wrs1, Tryptophan--tRNA ligase, cytoplasmic, Schizosaccharomyces pombe

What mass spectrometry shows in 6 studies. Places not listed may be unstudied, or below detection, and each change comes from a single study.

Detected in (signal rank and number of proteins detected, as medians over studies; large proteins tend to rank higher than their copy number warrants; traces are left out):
• cultured cells; no. 570 of 1800 (4 studies, 440 to 690)

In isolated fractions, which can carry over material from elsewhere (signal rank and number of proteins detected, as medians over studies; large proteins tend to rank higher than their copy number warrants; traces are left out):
• cultured cells, culture medium; no. 460 of 2800 (1 study)

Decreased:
• phosphate-free medium for 12 h vs before starvation, in Schizosaccharomyces pombe whole-cell lysates: 1.3x
• phosphate-free medium for 24 h vs before starvation, in Schizosaccharomyces pombe whole-cell lysates: 1.4x